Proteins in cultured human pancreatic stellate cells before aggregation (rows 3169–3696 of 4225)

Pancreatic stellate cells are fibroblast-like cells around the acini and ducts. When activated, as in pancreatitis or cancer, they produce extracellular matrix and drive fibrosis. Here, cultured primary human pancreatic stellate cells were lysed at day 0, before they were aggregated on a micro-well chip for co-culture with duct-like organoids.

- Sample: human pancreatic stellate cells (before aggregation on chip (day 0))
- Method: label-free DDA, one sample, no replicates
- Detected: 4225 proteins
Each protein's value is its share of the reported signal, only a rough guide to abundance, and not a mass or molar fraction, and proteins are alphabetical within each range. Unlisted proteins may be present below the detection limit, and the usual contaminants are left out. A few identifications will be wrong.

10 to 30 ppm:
- ABR – Active breakpoint cluster region-related protein
- ACOT1 – Acyl-coenzyme A thioesterase 1
- AKR1B10 – Aldo-keto reductase family 1 member B10
- ALG8 – Dolichyl pyrophosphate Glc1Man9GlcNAc2 alpha-1,3-glucosyltransferase
- ALG9 – Alpha-1,2-mannosyltransferase ALG9
- BCS1L – Mitochondrial chaperone BCS1
- CANT1 – Soluble calcium-activated nucleotidase 1
- CASK – Peripheral plasma membrane protein CASK
- CDKAL1 – Threonylcarbamoyladenosine tRNA methylthiotransferase
- CPE – Carboxypeptidase E
- DDX41 – Probable ATP-dependent RNA helicase DDX41
- DMD – Dystrophin
- EPB41L3 – Band 4.1-like protein 3
- FADS3 – Fatty acid desaturase 3
- FBXL18 – F-box/LRR-repeat protein 18
- FBXO2 – F-box only protein 2
- GFM2 – Ribosome-releasing factor 2, mitochondrial
- GLYR1 – Cytokine-like nuclear factor N-PAC
- GPR107 – Protein GPR107
- GXYLT1 – Glucoside xylosyltransferase 1
- HEATR3 – HEAT repeat-containing protein 3
- HERC2 – E3 ubiquitin-protein ligase HERC2
- IGSF8 – Immunoglobulin superfamily member 8
- INTS3 – Integrator complex subunit 3
- LARS2 – Leucine--tRNA ligase, mitochondrial
- LYN – Tyrosine-protein kinase Lyn
- MRPS5 – Small ribosomal subunit protein uS5m
- NOL7 – U3 small nucleolar RNA-associated protein NOL7
- OTULIN – Ubiquitin thioesterase otulin
- PACSIN3 – Protein kinase C and casein kinase substrate in neurons protein 3
- PNMA1 – Paraneoplastic antigen Ma1
- PTPN12 – Tyrosine-protein phosphatase non-receptor type 12
- PUS7 – Pseudouridylate synthase 7 homolog
- RILPL1 – RILP-like protein 1
- RRAS – Ras-related protein R-Ras
- SHTN1 – Shootin-1
- SLC12A2 – Solute carrier family 12 member 2
- SLC30A7 – Zinc transporter 7
- SLC38A1 – Sodium-coupled neutral amino acid symporter 1
- STX6 – Syntaxin-6
- TIMELESS – Protein timeless homolog
- TMEM97 – Sigma intracellular receptor 2
- USP33 – Ubiquitin carboxyl-terminal hydrolase 33

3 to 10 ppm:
- AADAC – Arylacetamide deacetylase
- AATF – Protein AATF
- ACSF3 – Malonate--CoA ligase ACSF3, mitochondrial
- AGPAT3 – 1-acyl-sn-glycerol-3-phosphate acyltransferase gamma
- AGTRAP – Type-1 angiotensin II receptor-associated protein
- AKT1 – RAC-alpha serine/threonine-protein kinase
- AKT2 – RAC-beta serine/threonine-protein kinase
- ALG5 – Dolichyl-phosphate beta-glucosyltransferase
- ALKBH5 – RNA demethylase ALKBH5
- AMFR – E3 ubiquitin-protein ligase AMFR
- ANAPC1 – Anaphase-promoting complex subunit 1
- ANAPC5 – Anaphase-promoting complex subunit 5
- ANXA10 – Annexin A10
- APIP – Methylthioribulose-1-phosphate dehydratase
- APOE – Apolipoprotein E
- ARFIP2 – Arfaptin-2
- ARHGEF18 – Rho guanine nucleotide exchange factor 18
- ARMC9 – LisH domain-containing protein ARMC9
- ARRB1 – Beta-arrestin-1
- ARSA – Arylsulfatase A
- ASPSCR1 – Tether containing UBX domain for GLUT4
- ATAD1 – Outer mitochondrial transmembrane helix translocase
- ATM – Serine-protein kinase ATM
- ATP11C – Phospholipid-transporting ATPase IG
- ATPAF2 – ATP synthase mitochondrial F1 complex assembly factor 2
- AUP1 – Lipid droplet-regulating VLDL assembly factor AUP1
- BCAR1 – Breast cancer anti-estrogen resistance protein 1
- BCAR3 – Breast cancer anti-estrogen resistance protein 3
- BDH2 – Dehydrogenase/reductase SDR family member 6
- BIRC2 – Baculoviral IAP repeat-containing protein 2
- BLOC1S1 – Biogenesis of lysosome-related organelles complex 1 subunit 1
- BRAP – BRCA1-associated protein
- BRD4 – Bromodomain-containing protein 4
- BSDC1 – BSD domain-containing protein 1
- C5orf22 – UPF0489 protein C5orf22
- C6orf120 – UPF0669 protein C6orf120
- CAMK1 – Calcium/calmodulin-dependent protein kinase type 1
- CAMSAP1 – Calmodulin-regulated spectrin-associated protein 1
- CAPN5 – Calpain-5
- CASP2 – Caspase-2
- CASP4 – Caspase-4
- CASP7 – Caspase-7
- CBL – E3 ubiquitin-protein ligase CBL
- CCDC51 – Mitochondrial potassium channel
- CCN1 – CCN family member 1
- CCZ1B – Vacuolar fusion protein CCZ1 homolog B
- CDC16 – Cell division cycle protein 16 homolog
- CDC40 – Pre-mRNA-processing factor 17
- CDIPT – CDP-diacylglycerol--inositol 3-phosphatidyltransferase
- CDK16 – Cyclin-dependent kinase 16
- CDS2 – Phosphatidate cytidylyltransferase 2
- CETN2 – Centrin-2
- CHAC2 – Glutathione-specific gamma-glutamylcyclotransferase 2
- CHAMP1 – Chromosome alignment-maintaining phosphoprotein 1
- CHGA – Chromogranin-A
- CHRAC1 – Chromatin accessibility complex protein 1
- CHTF18 – Chromosome transmission fidelity protein 18 homolog
- CHUK – Inhibitor of nuclear factor kappa-B kinase subunit alpha
- CIAO2B – Cytosolic iron-sulfur assembly component 2B
- CKMT1A – Creatine kinase U-type, mitochondrial
- CLCC1 – Chloride channel CLIC-like protein 1
- CLPB – Mitochondrial disaggregase
- CLU – Clusterin
- CNOT10 – CCR4-NOT transcription complex subunit 10
- CNOT11 – CCR4-NOT transcription complex subunit 11
- CNOT7 – CCR4-NOT transcription complex subunit 7
- COG3 – Conserved oligomeric Golgi complex subunit 3
- COG5 – Conserved oligomeric Golgi complex subunit 5
- COG7 – Conserved oligomeric Golgi complex subunit 7
- COIL – Coilin
- COL3A1 – Collagen alpha-1(III) chain
- COMMD1 – COMM domain-containing protein 1
- COQ9 – Ubiquinone biosynthesis protein COQ9, mitochondrial
- COX15 – Heme A synthase COX15
- COX7A2L – Cytochrome c oxidase subunit 7A2-like, mitochondrial
- COX7C – Cytochrome c oxidase subunit 7C, mitochondrial
- CPTP – Ceramide-1-phosphate transfer protein
- CRABP1 – Cellular retinoic acid-binding protein 1
- CRABP2 – Cellular retinoic acid-binding protein 2
- CRELD2 – Protein disulfide isomerase CRELD2
- CRYZL1 – Quinone oxidoreductase-like protein 1
- CUL7 – Cullin-7
- CUTC – Copper homeostasis protein cutC homolog
- CYB5R4 – Cytochrome b5 reductase 4
- CYBRD1 – Plasma membrane ascorbate-dependent reductase CYBRD1
- CYLD – Ubiquitin carboxyl-terminal hydrolase CYLD
- CYP20A1 – Cytochrome P450 20A1
- CYTH2 – Cytohesin-2
- DAGLB – Diacylglycerol lipase-beta
- DAPK1 – Death-associated protein kinase 1
- DARS2 – Aspartate--tRNA ligase, mitochondrial
- DCAF1 – DDB1- and CUL4-associated factor 1
- DCTN5 – Dynactin subunit 5
- DDX10 – Probable ATP-dependent RNA helicase DDX10
- DDX56 – Probable ATP-dependent RNA helicase DDX56
- DEGS1 – Sphingolipid delta(4)-desaturase DES1
- DENND10 – DENN domain-containing protein 10
- DGKA – Diacylglycerol kinase alpha
- DHRS1 – Dehydrogenase/reductase SDR family member 1
- DIDO1 – Death-inducer obliterator 1
- DIP2B – Disco-interacting protein 2 homolog B
- DNAJB12 – DnaJ homolog subfamily B member 12
- DNAL1 – Dynein axonemal light chain 1
- DNTTIP2 – Deoxynucleotidyltransferase terminal-interacting protein 2
- DPH1 – 2-(3-amino-3-carboxypropyl)histidine synthase subunit 1
- DR1 – Protein Dr1
- DSC2 – Desmocollin-2
- DSCC1 – Sister chromatid cohesion protein DCC1
- DUT – Deoxyuridine 5'-triphosphate nucleotidohydrolase, mitochondrial
- DVL2 – Segment polarity protein dishevelled homolog DVL-2
- EBNA1BP2 – Probable rRNA-processing protein EBP2
- ECD – Protein ecdysoneless homolog
- ECSIT – Evolutionarily conserved signaling intermediate in Toll pathway, mitochondrial
- EDIL3 – EGF-like repeat and discoidin I-like domain-containing protein 3
- EED – Polycomb protein EED
- EEFSEC – Selenocysteine-specific elongation factor
- EHHADH – Peroxisomal bifunctional enzyme
- EMC4 – ER membrane protein complex subunit 4
- EMC7 – Endoplasmic reticulum membrane protein complex subunit 7
- EML2 – Echinoderm microtubule-associated protein-like 2
- ENPP4 – Bis(5'-adenosyl)-triphosphatase ENPP4
- EPB41L1 – Band 4.1-like protein 1
- EPHX2 – Bifunctional epoxide hydrolase 2
- ERAP2 – Endoplasmic reticulum aminopeptidase 2
- ERCC2 – General transcription and DNA repair factor IIH helicase subunit XPD
- ERLEC1 – Endoplasmic reticulum lectin 1
- ETFDH – Electron transfer flavoprotein-ubiquinone oxidoreductase, mitochondrial
- EXOC6B – Exocyst complex component 6B
- EXOC8 – Exocyst complex component 8
- F11R – Junctional adhesion molecule A
- FADD – FAS-associated death domain protein
- FAM111A – Serine protease FAM111A
- FAM83D – Protein FAM83D
- FAM98A – Protein FAM98A
- FANCD2 – Fanconi anemia group D2 protein
- FAR1 – Fatty acyl-CoA reductase 1
- FARS2 – Phenylalanine--tRNA ligase, mitochondrial
- FDX1 – Adrenodoxin, mitochondrial
- FECH – Ferrochelatase, mitochondrial
- FLAD1 – FAD synthase
- FNBP1 – Formin-binding protein 1
- FOCAD – Focadhesin
- FOXK1 – Forkhead box protein K1
- FOXRED1 – FAD-dependent oxidoreductase domain-containing protein 1
- FPGS – Folylpolyglutamate synthase, mitochondrial
- FTSJ1 – tRNA (cytidine(32)/guanosine(34)-2'-O)-methyltransferase
- FUCA1 – Tissue alpha-L-fucosidase
- FUT8 – Alpha-(1,6)-fucosyltransferase
- GALK2 – N-acetylgalactosamine kinase
- GALNT3 – Polypeptide N-acetylgalactosaminyltransferase 3
- GAMT – Guanidinoacetate N-methyltransferase
- GATB – Glutamyl-tRNA(Gln) amidotransferase subunit B, mitochondrial
- GATD1 – Glutamine amidotransferase-like class 1 domain-containing protein 1
- GCA – Grancalcin
- GCDH – Glutaryl-CoA dehydrogenase, mitochondrial
- GCSH – Glycine cleavage system H protein, mitochondrial
- GGA3 – ADP-ribosylation factor-binding protein GGA3
- GGPS1 – Geranylgeranyl pyrophosphate synthase
- GIGYF2 – GRB10-interacting GYF protein 2
- GINS3 – DNA replication complex GINS protein PSF3
- GINS4 – DNA replication complex GINS protein SLD5
- GLMP – Glycosylated lysosomal membrane protein
- GLRX5 – Glutaredoxin-related protein 5, mitochondrial
- GPATCH4 – G patch domain-containing protein 4
- GPKOW – G-patch domain and KOW motifs-containing protein
- GPX1 – Glutathione peroxidase 1
- GRK3 – G protein-coupled receptor kinase 3
- GRN – Progranulin
- GSDMA – Gasdermin-A
- GSTM3 – Glutathione S-transferase Mu 3
- GSTZ1 – Maleylacetoacetate isomerase
- GTF2B – Transcription initiation factor IIB
- GTF2E1 – General transcription factor IIE subunit 1
- GTF3C1 – General transcription factor 3C polypeptide 1
- GTF3C5 – General transcription factor 3C polypeptide 5
- GTPBP10 – GTP-binding protein 10
- HAL – Histidine ammonia-lyase
- HARS2 – Histidine--tRNA ligase, mitochondrial
- HDAC3 – Histone deacetylase 3
- HEATR6 – HEAT repeat-containing protein 6
- HELLS – Lymphoid-specific helicase
- HELZ2 – 3'-5' exoribonuclease HELZ2
- HIF1AN – Hypoxia-inducible factor 1-alpha inhibitor
- HPF1 – Histone PARylation factor 1
- HPS3 – BLOC-2 complex member HPS3
- HPS6 – BLOC-2 complex member HPS6
- HS2ST1 – Heparan sulfate 2-O-sulfotransferase 1
- HSF1 – Heat shock factor protein 1
- IFT25 – Intraflagellar transport protein 25 homolog
- IGBP1 – Immunoglobulin-binding protein 1
- INCENP – Inner centromere protein
- INF2 – Inverted formin-2
- INTS11 – Integrator complex subunit 11
- INTS4 – Integrator complex subunit 4
- INTS9 – Integrator complex subunit 9
- IQGAP2 – Ras GTPase-activating-like protein IQGAP2
- ITGA4 – Integrin alpha-4
- ITGB4 – Integrin beta-4
- JAGN1 – Protein jagunal homolog 1
- KATNB1 – Katanin p80 WD40 repeat-containing subunit B1
- KCT2 – Keratinocyte-associated transmembrane protein 2
- KCTD5 – BTB/POZ domain-containing protein KCTD5
- KCTD9 – BTB/POZ domain-containing protein KCTD9
- KIF13B – Kinesin-like protein KIF13B
- KIF2A – Kinesin-like protein KIF2A
- KLC4 – Kinesin light chain 4
- LAMB2 – Laminin subunit beta-2
- LAMC2 – Laminin subunit gamma-2
- LAMTOR2 – Ragulator complex protein LAMTOR2
- LAMTOR4 – Ragulator complex protein LAMTOR4
- LDAH – Lipid droplet-associated hydrolase
- LEMD3 – Inner nuclear membrane protein Man1
- LGALS4 – Galectin-4
- LHPP – Phospholysine phosphohistidine inorganic pyrophosphate phosphatase
- LIG3 – DNA ligase 3
- LIMS1 – LIM and senescent cell antigen-like-containing domain protein 1
- LLGL1 – Lethal(2) giant larvae protein homolog 1
- LNPK – Endoplasmic reticulum junction formation protein lunapark
- LPCAT3 – Lysophospholipid acyltransferase 5
- LRRC1 – Leucine-rich repeat-containing protein 1
- LRRC20 – Leucine-rich repeat-containing protein 20
- LRRC8D – Volume-regulated anion channel subunit LRRC8D
- LRRC8E – Volume-regulated anion channel subunit LRRC8E
- LRRFIP2 – Leucine-rich repeat flightless-interacting protein 2
- LRSAM1 – E3 ubiquitin-protein ligase LRSAM1
- LSG1 – Large subunit GTPase 1 homolog
- LSM14A – Protein LSM14 homolog A
- LYPLAL1 – Lysophospholipase-like protein 1
- MAGEA1 – Melanoma-associated antigen 1
- MAGEA6 – Melanoma-associated antigen 6
- MAGEB2 – Melanoma-associated antigen B2
- MAGEC1 – Melanoma-associated antigen C1
- MAGT1 – Dolichyl-diphosphooligosaccharide--protein glycosyltransferase subunit MAGT1
- MANBA – Beta-mannosidase
- MAP2K4 – Dual specificity mitogen-activated protein kinase kinase 4
- MAP3K2 – Mitogen-activated protein kinase kinase kinase 2
- MAP3K7 – Mitogen-activated protein kinase kinase kinase 7
- MAP7D1 – MAP7 domain-containing protein 1
- MAPK8 – Mitogen-activated protein kinase 8
- MAPK9 – Mitogen-activated protein kinase 9
- MB21D2 – Nucleotidyltransferase MB21D2
- MDN1 – Midasin
- MECR – Enoyl-[acyl-carrier-protein] reductase, mitochondrial
- MED1 – Mediator of RNA polymerase II transcription subunit 1
- MED17 – Mediator of RNA polymerase II transcription subunit 17
- MED24 – Mediator of RNA polymerase II transcription subunit 24
- METTL1 – tRNA (guanine-N(7)-)-methyltransferase
- METTL16 – RNA N(6)-adenosine-methyltransferase METTL16
- METTL3 – N(6)-adenosine-methyltransferase catalytic subunit METTL3
- MFSD10 – Major facilitator superfamily domain-containing protein 10
- MIA2 – Melanoma inhibitory activity protein 2
- MICB – MHC class I polypeptide-related sequence B
- MICOS10 – MICOS complex subunit MIC10
- MICOS13 – MICOS complex subunit MIC13
- MIS12 – Protein MIS12 homolog
- MKLN1 – Muskelin
- MKRN2 – E3 ubiquitin-protein ligase makorin-2
- MMAB – Corrinoid adenosyltransferase MMAB
- MMACHC – Cyanocobalamin reductase / alkylcobalamin dealkylase
- MMGT1 – ER membrane protein complex subunit 5
- MRPL11 – Large ribosomal subunit protein uL11m
- MRPL24 – Large ribosomal subunit protein uL24m
- MRPL48 – Large ribosomal subunit protein mL48
- MRPL49 – Large ribosomal subunit protein mL49
- MT-ND4 – NADH-ubiquinone oxidoreductase chain 4
- MTA1 – Metastasis-associated protein MTA1
- MTA3 – Metastasis-associated protein MTA3
- MYO5A – Unconventional myosin-Va
- NACC1 – Nucleus accumbens-associated protein 1
- NAT1 – Arylamine N-acetyltransferase 1
- NCAM1 – Neural cell adhesion molecule 1
- NCBP2AS2 – Protein NCBP2AS2
- NDUFA12 – NADH dehydrogenase [ubiquinone] 1 alpha subcomplex subunit 12
- NDUFB3 – NADH dehydrogenase [ubiquinone] 1 beta subcomplex subunit 3
- NECAP1 – Adaptin ear-binding coat-associated protein 1
- NECAP2 – Adaptin ear-binding coat-associated protein 2
- NEMF – Ribosome quality control complex subunit NEMF
- NEMP1 – Nuclear envelope integral membrane protein 1
- NFKBIB – NF-kappa-B inhibitor beta
- NFYC – Nuclear transcription factor Y subunit gamma
- NIPSNAP2 – Protein NipSnap homolog 2
- NME3 – Nucleoside diphosphate kinase 3
- NOM1 – Nucleolar MIF4G domain-containing protein 1
- NOP14 – Nucleolar protein 14
- NOTCH2 – Neurogenic locus notch homolog protein 2
- NTPCR – Cancer-related nucleoside-triphosphatase
- NUDT15 – Nucleotide triphosphate diphosphatase NUDT15
- NUDT9 – ADP-ribose pyrophosphatase, mitochondrial
- NUF2 – Kinetochore protein Nuf2
- NUP35 – Nucleoporin NUP35
- ORMDL3 – ORM1-like protein 3
- OS9 – Protein OS-9
- P2RX4 – P2X purinoceptor 4
- PACS1 – Phosphofurin acidic cluster sorting protein 1
- PAPOLA – Poly(A) polymerase alpha
- PAWR – PRKC apoptosis WT1 regulator protein
- PBRM1 – Protein polybromo-1
- PCCA – Propionyl-CoA carboxylase alpha chain, mitochondrial
- PCNP – PEST proteolytic signal-containing nuclear protein
- PCYOX1L – Prenylcysteine oxidase 1-like
- PCYT1A – Choline-phosphate cytidylyltransferase A
- PDE1C – Dual specificity calcium/calmodulin-dependent 3',5'-cyclic nucleotide phosphodiesterase 1C
- PDF – Peptide deformylase, mitochondrial
- PDIA5 – Protein disulfide-isomerase A5
- PELO – Protein pelota homolog
- PEX11B – Peroxisomal membrane protein 11B
- PGGT1B – Geranylgeranyl transferase type-1 subunit beta
- PHAF1 – Phagosome assembly factor 1
- PHLDB2 – Pleckstrin homology-like domain family B member 2
- PHPT1 – 14 kDa phosphohistidine phosphatase
- PIAS1 – E3 SUMO-protein ligase PIAS1
- PIN4 – Peptidyl-prolyl cis-trans isomerase NIMA-interacting 4
- PIP4P1 – Type 1 phosphatidylinositol 4,5-bisphosphate 4-phosphatase
- PIR – Pirin
- PLCB3 – 1-phosphatidylinositol 4,5-bisphosphate phosphodiesterase beta-3
- PLEKHF1 – Pleckstrin homology domain-containing family F member 1
- PLEKHO2 – Pleckstrin homology domain-containing family O member 2
- PLPP2 – Phospholipid phosphatase 2
- PNO1 – RNA-binding protein PNO1
- PNPLA6 – Patatin-like phospholipase domain-containing protein 6
- POGLUT1 – Protein O-glucosyltransferase 1
- POGZ – Pogo transposable element with ZNF domain
- POLR2J – DNA-directed RNA polymerase II subunit RPB11-a
- POMGNT2 – Protein O-linked-mannose beta-1,4-N-acetylglucosaminyltransferase 2
- POMK – Protein O-mannose kinase
- PPFIA1 – Liprin-alpha-1
- PPOX – Protoporphyrinogen oxidase
- PPP2R5C – Serine/threonine-protein phosphatase 2A 56 kDa regulatory subunit gamma isoform
- PPP4R3B – Serine/threonine-protein phosphatase 4 regulatory subunit 3B
- PREPL – Prolyl endopeptidase-like
- PRKACB – cAMP-dependent protein kinase catalytic subunit beta
- PRMT7 – Protein arginine N-methyltransferase 7
- PRPF3 – U4/U6 small nuclear ribonucleoprotein Prp3
- PRUNE1 – Exopolyphosphatase PRUNE1
- PTDSS1 – Phosphatidylserine synthase 1
- PTGFRN – Prostaglandin F2 receptor negative regulator
- PUS1 – Pseudouridylate synthase 1 homolog
- PUS3 – tRNA pseudouridine(38/39) synthase
- PXMP2 – Peroxisomal membrane protein 2
- PYCR3 – Pyrroline-5-carboxylate reductase 3
- QNG1 – Queuosine 5'-phosphate N-glycosylase/hydrolase
- RAB12 – Ras-related protein Rab-12
- RANBP10 – Ran-binding protein 10
- RAPH1 – Ras-associated and pleckstrin homology domains-containing protein 1
- RB1 – Retinoblastoma-associated protein
- RBM19 – Probable RNA-binding protein 19
- RBM22 – Pre-mRNA-splicing factor RBM22
- RBMY1F – RNA-binding motif protein, Y chromosome, family 1 member F/J
- RETSAT – All-trans-retinol 13,14-reductase
- RFT1 – Man(5)GlcNAc(2)-PP-dolichol translocation protein RFT1
- RGS10 – Regulator of G-protein signaling 10
- RINT1 – RAD50-interacting protein 1
- RNF14 – E3 ubiquitin-protein ligase RNF14
- RNF25 – E3 ubiquitin-protein ligase RNF25
- RNGTT – mRNA-capping enzyme
- RPAP3 – RNA polymerase II-associated protein 3
- RPE – Ribulose-phosphate 3-epimerase
- RPIA – Ribose-5-phosphate isomerase
- RPRD1A – Regulation of nuclear pre-mRNA domain-containing protein 1A
- RPUSD2 – Pseudouridylate synthase RPUSD2
- RSPRY1 – RING finger and SPRY domain-containing protein 1
- S100A8 – Protein S100-A8
- SAMD4B – Protein Smaug homolog 2
- SARM1 – NAD(+) hydrolase SARM1
- SCAMP4 – Secretory carrier-associated membrane protein 4
- SCGN – Secretagogin
- SCO2 – Protein SCO2 homolog, mitochondrial
- SDR39U1 – Epimerase family protein SDR39U1
- SERINC3 – Serine incorporator 3
- SERPINB5 – Serpin B5
- SHPK – Sedoheptulokinase
- SIL1 – Nucleotide exchange factor SIL1
- SIPA1 – Signal-induced proliferation-associated protein 1
- SLC25A12 – Electrogenic aspartate/glutamate antiporter SLC25A12, mitochondrial
- SLC25A19 – Mitochondrial thiamine pyrophosphate carrier
- SLC2A3 – Solute carrier family 2, facilitated glucose transporter member 3
- SLC35A4 – SLC35A4 upstream open reading frame protein
- SLC35F6 – Solute carrier family 35 member F6
- SLC43A3 – Equilibrative nucleobase transporter 1
- SLC4A7 – Sodium bicarbonate cotransporter 3
- SMAP1 – Stromal membrane-associated protein 1
- SMARCD2 – SWI/SNF-related matrix-associated actin-dependent regulator of chromatin subfamily D member 2
- SMCHD1 – Structural maintenance of chromosomes flexible hinge domain-containing protein 1
- SMG6 – Telomerase-binding protein EST1A
- SORT1 – Sortilin
- SPAG1 – Sperm-associated antigen 1
- SPAG7 – Sperm-associated antigen 7
- SPINT1 – Kunitz-type protease inhibitor 1
- SPOUT1 – 28S rRNA (uridine-N(3))-methyltransferase
- SPRYD7 – SPRY domain-containing protein 7
- SRC – Proto-oncogene tyrosine-protein kinase Src
- SRPK2 – SRSF protein kinase 2
- SSU72 – RNA polymerase II subunit A C-terminal domain phosphatase SSU72
- ST14 – Suppressor of tumorigenicity 14 protein
- STAMBP – STAM-binding protein
- STEAP3 – Metalloreductase STEAP3
- STK26 – Serine/threonine-protein kinase 26
- STRIP1 – Striatin-interacting protein 1
- STX8 – Syntaxin-8
- SULT1C2 – Sulfotransferase 1C2
- SULT1E1 – Sulfotransferase 1E1
- SYNE1 – Nesprin-1
- SYNE2 – Nesprin-2
- SYNGAP1 – Ras/Rap GTPase-activating protein SynGAP
- TAC3 – Tachykinin-3
- TACC3 – Transforming acidic coiled-coil-containing protein 3
- TAF7 – Transcription initiation factor TFIID subunit 7
- TANGO6 – Transport and Golgi organization protein 6 homolog
- TAP1 – Antigen peptide transporter 1
- TASOR – Protein TASOR
- TBC1D4 – TBC1 domain family member 4
- TBC1D9B – TBC1 domain family member 9B
- TCEAL3 – Transcription elongation factor A protein-like 3
- TCF25 – Ribosome quality control complex subunit TCF25
- TDP2 – Tyrosyl-DNA phosphodiesterase 2
- TFB2M – Dimethyladenosine transferase 2, mitochondrial
- TGFBI – Transforming growth factor-beta-induced protein ig-h3
- TGM2 – Protein-glutamine gamma-glutamyltransferase 2
- THG1L – Probable tRNA(His) guanylyltransferase
- THUMPD3 – tRNA (guanine(6)-N(2))-methyltransferase THUMP3
- THYN1 – Thymocyte nuclear protein 1
- TIMM8B – Mitochondrial import inner membrane translocase subunit Tim8 B
- TIMMDC1 – Complex I assembly factor TIMMDC1, mitochondrial
- TKFC – Triokinase/FMN cyclase
- TM7SF2 – Delta(14)-sterol reductase TM7SF2
- TMED8 – Protein TMED8
- TMEM160 – Transmembrane protein 160
- TMEM167A – Protein kish-A
- TMEM30A – Cell cycle control protein 50A
- TMEM41A – Transmembrane protein 41A
- TMEM50A – Transmembrane protein 50A
- TMEM70 – Transmembrane protein 70, mitochondrial
- TMF1 – TATA element modulatory factor
- TMTC3 – Protein O-mannosyl-transferase TMTC3
- TMX4 – Thioredoxin-related transmembrane protein 4
- TNFAIP8 – Tumor necrosis factor alpha-induced protein 8
- TRAPPC11 – Trafficking protein particle complex subunit 11
- TRAPPC6B – Trafficking protein particle complex subunit 6B
- TRIM32 – E3 ubiquitin-protein ligase TRIM32
- TRIM5 – Tripartite motif-containing protein 5
- TRIO – Triple functional domain protein
- TRNT1 – CCA tRNA nucleotidyltransferase 1, mitochondrial
- TRRAP – Transformation/transcription domain-associated protein
- TSR2 – Pre-rRNA-processing protein TSR2 homolog
- TTI2 – TELO2-interacting protein 2
- TTPAL – Alpha-tocopherol transfer protein-like
- TTYH3 – Protein tweety homolog 3
- TUBGCP4 – Gamma-tubulin complex component 4
- TUFT1 – Tuftelin
- TUT1 – Speckle targeted PIP5K1A-regulated poly(A) polymerase
- TXNL4A – Thioredoxin-like protein 4A
- UBA7 – Ubiquitin-like modifier-activating enzyme 7
- UEVLD – Ubiquitin-conjugating enzyme E2 variant 3
- UHRF1 – E3 ubiquitin-protein ligase UHRF1
- UQCR10 – Cytochrome b-c1 complex subunit 9
- USE1 – Vesicle transport protein USE1
- USP32 – Ubiquitin carboxyl-terminal hydrolase 32
- VAV2 – Guanine nucleotide exchange factor VAV2
- VPS13C – Intermembrane lipid transfer protein VPS13C
- VPS18 – Vacuolar protein sorting-associated protein 18 homolog
- VPS26B – Vacuolar protein sorting-associated protein 26B
- WAC – WW domain-containing adapter protein with coiled-coil
- WASF2 – Actin-binding protein WASF2
- WASHC4 – WASH complex subunit 4
- WDR11 – WD repeat-containing protein 11
- WDR33 – pre-mRNA 3' end processing protein WDR33
- WDR47 – WD repeat-containing protein 47
- WDR54 – WD repeat-containing protein 54
- WDR62 – WD repeat-containing protein 62
- WDR74 – WD repeat-containing protein 74
- WLS – Protein wntless homolog
- XPO4 – Exportin-4
- XPO6 – Exportin-6
- XRN1 – 5'-3' exoribonuclease 1
- YBX3 – Y-box-binding protein 3
- ZBTB7A – Zinc finger and BTB domain-containing protein 7A
- ZC3H14 – Zinc finger CCCH domain-containing protein 14
- ZC3H15 – Zinc finger CCCH domain-containing protein 15
- ZCCHC8 – Zinc finger CCHC domain-containing protein 8
- ZDHHC13 – Palmitoyltransferase ZDHHC13
- ZMYM3 – Zinc finger MYM-type protein 3
- ZNF384 – Zinc finger protein 384
- ZNFX1 – NFX1-type zinc finger-containing protein 1
- ZNHIT2 – Zinc finger HIT domain-containing protein 2
- ZWINT – Outer kinetochore KNL1 complex subunit ZWINT